Arabidopsis thaliana At1g04970 – Putative BPI/LBP family protein At1g04970

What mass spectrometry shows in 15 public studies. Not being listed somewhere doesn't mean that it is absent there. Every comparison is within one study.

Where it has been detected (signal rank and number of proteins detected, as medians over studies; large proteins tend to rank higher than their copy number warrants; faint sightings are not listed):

- seed | #2700 of 7800 (1 study)
- root | #2800 of 6600 (5 studies, 2700 to 3000)
- seedling | #2900 of 5600 (4 studies, 1900 to 4700)
- whole plant | #4400 of 7500 (2 studies, 3100 to 5600)

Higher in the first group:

- bpg2 mutant with heterozygous uS10c deletion vs wild type — 3-day-old Arabidopsis thaliana seedlings — 3x (n=3)
- var1-1 mutant vs wild type, under cold stress at 12 °C — whole Arabidopsis thaliana plants — 2.6x (n=3)
- nitrogen starvation vs control with nitrogen, in atg7 knockout — Arabidopsis thaliana plants — quantified only in atg7 N starvation (n=4)
- nitrogen starvation vs control with nitrogen, in atg8 nine-gene mutant — Arabidopsis thaliana plants — quantified only in atg8 N starvation (n=4)